RO60 – Ro60, Y RNA binding protein in Equus caballus

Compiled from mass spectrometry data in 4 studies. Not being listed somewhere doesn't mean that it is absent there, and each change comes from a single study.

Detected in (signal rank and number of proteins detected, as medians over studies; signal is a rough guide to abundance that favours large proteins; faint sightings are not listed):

* right atrium [#830 of 3000 (1 study)]
* left atrium [#920 of 3100 (1 study)]
* left ventricle [#980 of 2700 (1 study)]
* myofibroblasts [#1200 of 3200 (1 study)]
* superficial digital flexor tendon [#1800 of 4600 (1 study)]
* common digital extensor tendon [#1700 of 3800 (1 study)]
* deep digital flexor tendon [#1800 of 3900 (1 study)]
* articular cartilage [#2000 of 3000 (1 study)]